## TG 18:1_18:1_21:0

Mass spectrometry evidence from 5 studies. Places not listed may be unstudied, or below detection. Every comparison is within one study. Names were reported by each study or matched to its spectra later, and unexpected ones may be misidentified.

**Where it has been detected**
- liver (Mus musculus)	2 studies
- bone (Homo sapiens)	1 study
- heart (Mus musculus)	1 study
- liver tumor (Mus musculus)	1 study

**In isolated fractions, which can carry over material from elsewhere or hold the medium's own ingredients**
- skeletal muscle, mitochondria (Mus musculus)	1 study

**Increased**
- hepatocyte-specific Fitm2 knockout vs floxed control — liver of chow-fed mice — 2× (n=5)